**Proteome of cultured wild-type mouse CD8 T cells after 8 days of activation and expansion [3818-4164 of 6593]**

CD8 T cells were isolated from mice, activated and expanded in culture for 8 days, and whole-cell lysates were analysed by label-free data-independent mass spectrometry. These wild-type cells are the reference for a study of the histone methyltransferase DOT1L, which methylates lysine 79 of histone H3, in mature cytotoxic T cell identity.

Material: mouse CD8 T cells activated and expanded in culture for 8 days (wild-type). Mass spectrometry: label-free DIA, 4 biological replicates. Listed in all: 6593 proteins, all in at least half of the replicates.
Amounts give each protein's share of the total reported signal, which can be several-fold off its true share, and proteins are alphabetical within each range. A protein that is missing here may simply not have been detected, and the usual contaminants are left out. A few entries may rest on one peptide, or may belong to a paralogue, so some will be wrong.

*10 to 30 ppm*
- Abcb10, ATP-binding cassette sub-family B member 10, mitochondrial
- Abcg1, ATP-binding cassette sub-family G member 1
- Abitram, Protein Abitram
- Abraxas1, BRCA1-A complex subunit Abraxas 1
- Abt1, Activator of basal transcription 1
- Acadsb, Short/branched chain specific acyl-CoA dehydrogenase, mitochondrial
- Acbd3, Golgi resident protein GCP60
- Acox3, Peroxisomal acyl-coenzyme A oxidase 3
- Acsf3, Malonate--CoA ligase ACSF3, mitochondrial
- Acss2, Acetyl-coenzyme A synthetase, cytoplasmic
- Actr1b, Beta-centractin
- Actr5, Actin-related protein 5
- Acy1, Aminoacylase-1
- Adissp, Adipose-secreted signaling protein
- Adss1/Adss2, Adenylosuccinate synthetase isozyme 1
- Afg3l1, Mitochondrial inner membrane m-AAA protease component AFG3L1
- Agap3, Arf-GAP with GTPase, ANK repeat and PH domain-containing protein 3
- Agpat1, 1-acyl-sn-glycerol-3-phosphate acyltransferase alpha
- Akap8l, A-kinase anchor protein 8-like
- Alkbh3, Alpha-ketoglutarate-dependent dioxygenase alkB homolog 3
- Anapc4, Anaphase-promoting complex subunit 4
- Ankle2, Ankyrin repeat and LEM domain-containing protein 2
- Ano10, Anoctamin-10
- Ano6, Anoctamin-6
- Arid2, AT-rich interactive domain-containing protein 2
- Ascc3, Activating signal cointegrator 1 complex subunit 3
- Atad2, ATPase family AAA domain-containing protein 2
- Atad5, ATPase family AAA domain-containing protein 5
- Atg5, Autophagy protein 5
- Atm, Serine-protein kinase ATM
- Atp2b4, Plasma membrane calcium-transporting ATPase 4
- Avl9, Late secretory pathway protein AVL9 homolog
- Bcl7b, B-cell CLL/lymphoma 7 protein family member B
- Becn1, Beclin-1
- Bicd2, Protein bicaudal D homolog 2
- Bloc1s2, Biogenesis of lysosome-related organelles complex 1 subunit 2
- Bmp2k, BMP-2-inducible protein kinase
- Brk1, Protein BRICK1
- Bst2, Bone marrow stromal antigen 2
- Bub1b, Mitotic checkpoint serine/threonine-protein kinase BUB1 beta
- C2cd5, C2 domain-containing protein 5
- Carmil2, Capping protein, Arp2/3 and myosin-I linker protein 2
- Cbll1, E3 ubiquitin-protein ligase Hakai
- Ccdc43, Coiled-coil domain-containing protein 43
- Ccdc6, Coiled-coil domain-containing protein 6
- Cd84, SLAM family member 5
- Cd96, T-cell surface protein tactile
- Cdan1, Codanin-1
- Cdk5rap3, CDK5 regulatory subunit-associated protein 3
- Cenpc, Centromere protein C
- Cenpi, Centromere protein I
- Cetn2, Centrin-2
- Chd2, Chromodomain-helicase-DNA-binding protein 2
- Chmp5, Charged multivesicular body protein 5
- Ciao1, Probable cytosolic iron-sulfur protein assembly protein CIAO1
- Cir1, Corepressor interacting with RBPJ 1
- Clasp1, CLIP-associating protein 1
- Cnot11, CCR4-NOT transcription complex subunit 11
- Cog4, Conserved oligomeric Golgi complex subunit 4
- Col1a1, Collagen alpha-1(I) chain
- Commd1, COMM domain-containing protein 1
- Commd5, COMM domain-containing protein 5
- Cox14, Cytochrome c oxidase assembly protein COX14
- Cpsf4, Cleavage and polyadenylation specificity factor subunit 4
- Crk, Adapter molecule crk
- Cryl1, Lambda-crystallin homolog
- Ctbs, Di-N-acetylchitobiase
- Cul4a, Cullin-4A
- Cwc27, Spliceosome-associated protein CWC27 homolog
- Cyp4f14, Leukotriene-B4 omega-hydroxylase 3
- Cytip, Cytohesin-interacting protein
- Desi1, Desumoylating isopeptidase 1
- Dhx33, ATP-dependent RNA helicase DHX33
- Diaph2, Protein diaphanous homolog 2
- Dlgap4, Disks large-associated protein 4
- Dmd, Dystrophin
- Dph2, 2-(3-amino-3-carboxypropyl)histidine synthase subunit 2
- Dpp7, Dipeptidyl peptidase 2
- Dsn1, Kinetochore-associated protein DSN1 homolog
- Echdc1, Ethylmalonyl-CoA decarboxylase
- Eci2, Enoyl-CoA delta isomerase 2
- Eef1akmt1, EEF1A lysine methyltransferase 1
- Ehmt1, Histone-lysine N-methyltransferase EHMT1
- Eif1ad, Probable RNA-binding protein EIF1AD
- Elk4, ETS domain-containing protein Elk-4
- Ell, RNA polymerase II elongation factor ELL
- Ep400, E1A-binding protein p400
- Ercc3, General transcription and DNA repair factor IIH helicase/translocase subunit XPB
- Eri3, ERI1 exoribonuclease 3
- Fam136a, Protein FAM136A
- Fkbp15, FK506-binding protein 15
- Focad, Focadhesin
- FRRS1, Ferric-chelate reductase 1
- Fsaf1, 40S small subunit processome assembly factor 1
- Fuca1, Tissue alpha-L-fucosidase
- Gabarapl2, Gamma-aminobutyric acid receptor-associated protein-like 2
- Galnt12, Polypeptide N-acetylgalactosaminyltransferase 12
- Gemin6, Gem-associated protein 6
- Gid8, Glucose-induced degradation protein 8 homolog
- Gk, Glycerol kinase
- Gla, Alpha-galactosidase A
- Glul, Glutamine synthetase
- Golph3, Golgi phosphoprotein 3
- Golph3l, Golgi phosphoprotein 3-like
- Gpalpp1, GPALPP motifs-containing protein 1
- Gstz1, Maleylacetoacetate isomerase
- Gtf3c4, General transcription factor 3C polypeptide 4
- Gtf3c5, General transcription factor 3C polypeptide 5
- Gtpbp10, GTP-binding protein 10
- Hacd2, Very-long-chain (3R)-3-hydroxyacyl-CoA dehydratase 2
- Hars2, Histidine--tRNA ligase, mitochondrial
- Haus7, HAUS augmin-like complex subunit 7
- Hdac5, Histone deacetylase 5
- Hdhd2, Haloacid dehalogenase-like hydrolase domain-containing protein 2
- Heatr6, HEAT repeat-containing protein 6
- Hira, Protein HIRA
- Hsdl1, Inactive hydroxysteroid dehydrogenase-like protein 1
- Hspa1b/Hspa1a, Heat shock 70 kDa protein 1B
- Htra2, Serine protease HTRA2, mitochondrial
- Hycc1, Hyccin
- Ints14, Integrator complex subunit 14
- Ints6, Integrator complex subunit 6
- Ipcef1, Interactor protein for cytohesin exchange factors 1
- Irf2, Interferon regulatory factor 2
- Irf2bp1, Interferon regulatory factor 2-binding protein 1
- Irf2bpl, Probable E3 ubiquitin-protein ligase IRF2BPL
- Irf4, Interferon regulatory factor 4
- Itgav, Integrin alpha-V
- Itm2c, Integral membrane protein 2C
- Itpr3, Inositol 1,4,5-trisphosphate-gated calcium channel ITPR3
- Jakmip1, Janus kinase and microtubule-interacting protein 1
- Jmjd6, Bifunctional arginine demethylase and lysyl-hydroxylase JMJD6
- Kdm3a, Lysine-specific demethylase 3A
- Kdm6a, Lysine-specific demethylase 6A
- Kpna1, Importin subunit alpha-5
- Lactb, Serine beta-lactamase-like protein LACTB, mitochondrial
- Lars2, Probable leucine--tRNA ligase, mitochondrial
- Ldlr, Low-density lipoprotein receptor
- Lilrb4a, Leukocyte immunoglobulin-like receptor subfamily B member 4A
- Lime1, Lck-interacting transmembrane adapter 1
- Lin7c, Protein lin-7 homolog C
- Lnx2, Ligand of Numb protein X 2
- Lrba, Lipopolysaccharide-responsive and beige-like anchor protein
- Lrp10, Low-density lipoprotein receptor-related protein 10
- Ly6e, Lymphocyte antigen 6E
- Map2k7, Dual specificity mitogen-activated protein kinase kinase 7
- Map3k4, Mitogen-activated protein kinase kinase kinase 4
- Mapk9, Mitogen-activated protein kinase 9
- Mccc1, Methylcrotonoyl-CoA carboxylase subunit alpha, mitochondrial
- Mcm3ap, Germinal-center associated nuclear protein
- Med14, Mediator of RNA polymerase II transcription subunit 14
- Med30, Mediator of RNA polymerase II transcription subunit 30
- Mef2a, Myocyte-specific enhancer factor 2A
- Men1, Menin
- Mga, MAX gene-associated protein
- Mitd1, MIT domain-containing protein 1
- Mkrn2, E3 ubiquitin-protein ligase makorin-2
- Mon2, Protein MON2 homolog
- Mpc2, Mitochondrial pyruvate carrier 2
- Mrpl30, Large ribosomal subunit protein uL30m
- Mrps11, Small ribosomal subunit protein uS11m
- Mrps26, Small ribosomal subunit protein mS26
- Mrrf, Ribosome-recycling factor, mitochondrial
- Mtmr12, Myotubularin-related protein 12
- Mtmr2, Phosphatidylinositol-3,5-bisphosphate 3-phosphatase MTMR2
- Mtmr3, Phosphatidylinositol-3,5-bisphosphate 3-phosphatase MTMR3
- Mtmr9, Myotubularin-related protein 9
- Mtnd1, NADH-ubiquinone oxidoreductase chain 1
- Mus81, Structure-specific endonuclease subunit MUS81
- Mvb12a, Multivesicular body subunit 12A
- Mvd, Diphosphomevalonate decarboxylase
- Myo5a, Unconventional myosin-Va
- Naa30, N-alpha-acetyltransferase 30
- Naa35, N-alpha-acetyltransferase 35, NatC auxiliary subunit
- Nanp, N-acylneuraminate-9-phosphatase
- Nceh1, Neutral cholesterol ester hydrolase 1
- Ncf1, Neutrophil cytosol factor 1
- Ncoa3, Nuclear receptor coactivator 3
- Ndfip1, NEDD4 family-interacting protein 1
- Nedd1, Protein NEDD1
- Nelfe, Negative elongation factor E
- Nenf, Neudesin
- Nfatc1/Nfatc3/Nfatc2, Nuclear factor of activated T-cells, cytoplasmic 1
- Nfatc3, Nuclear factor of activated T-cells, cytoplasmic 3
- Nfrkb, Nuclear factor related to kappa-B-binding protein
- Nipsnap2, Protein NipSnap homolog 2
- Nmd3, 60S ribosomal export protein NMD3
- Nme7, Nucleoside diphosphate kinase homolog 7
- Noc3l, Nucleolar complex protein 3 homolog
- Nol12, Nucleolar protein 12
- Nop53, Ribosome biogenesis protein NOP53
- Nqo1, NAD(P)H dehydrogenase [quinone] 1
- Nrp1, Neuropilin-1
- Nt5dc3, 5'-nucleotidase domain-containing protein 3
- Nucb2, Nucleobindin-2
- Nudt14, Uridine diphosphate glucose pyrophosphatase NUDT14
- Nudt2, Bis(5'-nucleosyl)-tetraphosphatase [asymmetrical]
- Nup42, Nucleoporin NUP42
- Odr4, Protein odr-4 homolog
- Opa3, Optic atrophy 3 protein homolog
- Orc2, Origin recognition complex subunit 2
- Orc4, Origin recognition complex subunit 4
- Osbpl2, Oxysterol-binding protein-related protein 2
- Ostc, Oligosaccharyltransferase complex subunit OSTC
- Otud6b, Deubiquitinase OTUD6B
- Paip1, Polyadenylate-binding protein-interacting protein 1
- Pan3, PAN2-PAN3 deadenylation complex subunit Pan3
- Parp10, Protein mono-ADP-ribosyltransferase PARP10
- Pcmtd2, Protein-L-isoaspartate O-methyltransferase domain-containing protein 2
- Pde3b, cGMP-inhibited 3',5'-cyclic phosphodiesterase 3B
- Pdpk1, 3-phosphoinositide-dependent protein kinase 1
- Pex3, Peroxisomal biogenesis factor 3
- Plcg2, 1-phosphatidylinositol 4,5-bisphosphate phosphodiesterase gamma-2
- Pmvk, Phosphomevalonate kinase
- Polr1f, DNA-directed RNA polymerase I subunit RPA43
- Pom121, Nuclear envelope pore membrane protein POM 121
- Pop4, Ribonuclease P protein subunit p29
- Ppcs, Phosphopantothenate--cysteine ligase
- Ppip5k2, Inositol hexakisphosphate and diphosphoinositol-pentakisphosphate kinase 2
- Ppp2r2d, Serine/threonine-protein phosphatase 2A 55 kDa regulatory subunit B delta isoform
- Ppp4r1, Serine/threonine-protein phosphatase 4 regulatory subunit 1
- Prag1, Inactive tyrosine-protein kinase PRAG1
- Prc1, Protein regulator of cytokinesis 1
- Prkch, Protein kinase C eta type
- Prkd2, Serine/threonine-protein kinase D2
- Prkdc, DNA-dependent protein kinase catalytic subunit
- Prune1, Exopolyphosphatase PRUNE1
- Q8K039, Uncharacterized protein KIAA1143 homolog
- Rabepk, Rab9 effector protein with kelch motifs
- Rabgef1, Rab5 GDP/GTP exchange factor
- Rad18, E3 ubiquitin-protein ligase RAD18
- Ranbp10, Ran-binding protein 10
- Rasa2/Rasa3, Ras GTPase-activating protein 2
- Rassf1, Ras association domain-containing protein 1
- Rassf7, Ras association domain-containing protein 7
- Reep4, Receptor expression-enhancing protein 4
- Rex1bd, Required for excision 1-B domain-containing protein
- Rfx5, DNA-binding protein Rfx5
- Rgs14, Regulator of G-protein signaling 14
- Rida, 2-iminobutanoate/2-iminopropanoate deaminase
- Riox1, Ribosomal oxygenase 1
- Rnasel, 2-5A-dependent ribonuclease
- Rnf130, E3 ubiquitin-protein ligase RNF130
- RO60, RNA-binding protein Ro60
- Rock2, Rho-associated protein kinase 2
- Rp1, Oxygen-regulated protein 1
- Rpp40, Ribonuclease P protein subunit p40
- Rps6kb1, Ribosomal protein S6 kinase beta-1
- Sacs, Sacsin
- Scfd2, Sec1 family domain-containing protein 2
- Scrib, Protein scribble homolog
- Sdf4, 45 kDa calcium-binding protein
- Sdhd, Succinate dehydrogenase [ubiquinone] cytochrome b small subunit, mitochondrial
- Selenoo, Protein adenylyltransferase SelO, mitochondrial
- Senp7, Sentrin-specific protease 7
- Serpinf1, Pigment epithelium-derived factor
- Setdb1, Histone-lysine N-methyltransferase SETDB1
- Sharpin, Sharpin
- Shq1, Protein SHQ1 homolog
- Sike1, Suppressor of IKBKE 1
- Slbp, Histone RNA hairpin-binding protein
- Slc28a2, Sodium/nucleoside cotransporter 2
- Slu7, Pre-mRNA-splicing factor SLU7
- Smad3, Mothers against decapentaplegic homolog 3
- Smap, Small acidic protein
- Smurf1, E3 ubiquitin-protein ligase SMURF1
- Snap29, Synaptosomal-associated protein 29
- Sp2, Transcription factor Sp2
- Spast, Spastin
- Spg21, Maspardin
- Spin1, Spindlin-1
- Ssbp3, Single-stranded DNA-binding protein 3
- Stard3nl, STARD3 N-terminal-like protein
- Stim2, Stromal interaction molecule 2
- Strn3, Striatin-3
- Stx17, Syntaxin-17
- Stx7, Syntaxin-7
- Stxbp3, Syntaxin-binding protein 3
- Supt20h, Transcription factor SPT20 homolog
- Sypl1, Synaptophysin-like protein 1
- Szrd1, SUZ RNA-binding domain-containing
- Tbc1d2b, TBC1 domain family member 2B
- Tbc1d9b, TBC1 domain family member 9B
- Tbcel, Tubulin-specific chaperone cofactor E-like protein
- Tbck, TBC domain-containing protein kinase-like protein
- Tbp, TATA-box-binding protein
- Tdp1, Tyrosyl-DNA phosphodiesterase 1
- Tdrd3, Tudor domain-containing protein 3
- Telo2, Telomere length regulation protein TEL2 homolog
- Tent4b, Terminal nucleotidyltransferase 4B
- Thada, tRNA (32-2'-O)-methyltransferase regulator THADA
- Tipin, TIMELESS-interacting protein
- Tk1, Thymidine kinase, cytosolic
- Tlk1, Serine/threonine-protein kinase tousled-like 1
- Tmbim6, Bax inhibitor 1
- Tmem160, Transmembrane protein 160
- Tmem165, Putative divalent cation/proton antiporter TMEM165
- Tmem192, Transmembrane protein 192
- Tmem209, Transmembrane protein 209
- Tmem59, Transmembrane protein 59
- Tmem70, Transmembrane protein 70, mitochondrial
- Tmem9b, Transmembrane protein 9B
- Tollip, Toll-interacting protein
- Tomm5, Mitochondrial import receptor subunit TOM5 homolog
- Tor1b, Torsin-1B
- Tor3a, Torsin-3A
- Tox4, TOX high mobility group box family member 4
- Tprkb, EKC/KEOPS complex subunit Tprkb
- Trac, T-cell receptor alpha chain constant
- Traf1, TNF receptor-associated factor 1
- Tram1, Translocating chain-associated membrane protein 1
- Trim16, Tripartite motif-containing protein 16
- Trmt10c, tRNA methyltransferase 10 homolog C
- Tspan13, Tetraspanin-13
- Ttc4, Tetratricopeptide repeat protein 4
- Ttc5, Tetratricopeptide repeat protein 5
- Tut1, Speckle targeted PIP5K1A-regulated poly(A) polymerase
- Tut4, Terminal uridylyltransferase 4
- Txlng, Gamma-taxilin
- Txndc15, Thioredoxin domain-containing protein 15
- Txnip, Thioredoxin-interacting protein
- Tyw5, tRNA wybutosine-synthesizing protein 5
- Ube4a, Ubiquitin conjugation factor E4 A
- Ubr1, E3 ubiquitin-protein ligase UBR1
- Ugdh, UDP-glucose 6-dehydrogenase
- Uhrf2, E3 ubiquitin-protein ligase UHRF2
- Uqcc2, Ubiquinol-cytochrome c reductase complex assembly factor 2
- Uri1, Unconventional prefoldin RPB5 interactor
- Uros, Uroporphyrinogen-III synthase
- Usf2, Upstream stimulatory factor 2
- Utp25, U3 small nucleolar RNA-associated protein 25 homolog
- Vat1, Synaptic vesicle membrane protein VAT-1 homolog
- Vma22, Vacuolar ATPase assembly protein VMA22
- Vps13a, Intermembrane lipid transfer protein VPS13A
- Vps52, Vacuolar protein sorting-associated protein 52 homolog
- Vps72, Vacuolar protein sorting-associated protein 72 homolog
- Vrk2, Serine/threonine-protein kinase VRK2
- Washc2, WASH complex subunit 2
- Wdr81, WD repeat-containing protein 81
- Wdtc1, WD and tetratricopeptide repeats protein 1
- Xpnpep3, Xaa-Pro aminopeptidase 3
- Yif1b, Protein YIF1B
- Zdhhc13, Palmitoyltransferase ZDHHC13
- Zfp36l2, mRNA decay activator protein ZFP36L2
- Znf24, Zinc finger protein 24
- Znf281, Zinc finger protein 281
- Znf583, Zinc finger protein 583